RHTO_08131 (Short-chain dehydrogenase/reductase SDR family protein) in Rhodotorula toruloides

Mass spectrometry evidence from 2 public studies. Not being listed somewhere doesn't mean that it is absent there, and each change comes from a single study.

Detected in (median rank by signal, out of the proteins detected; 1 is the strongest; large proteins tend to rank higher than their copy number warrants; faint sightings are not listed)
* cultured cells: no. 1300 of 3000 (2 studies, 590 to 2100)

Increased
* Rhodotorula toruloides cells grown on xylose in batch bioreactors | 120 h stationary phase vs 48 h exponential phase | 3.8x (n=3)
* Rhodotorula toruloides cells grown on xylose in batch bioreactors | 168 h late stationary phase vs 48 h exponential phase | 5x (n=3)
* Rhodotorula toruloides cells grown on xylose in batch bioreactors | adapted strain with 20 mmol/L H2O2 (171 h) vs parental strain without H2O2 (168 h), both in late stationary phase | 5.5x (n=3)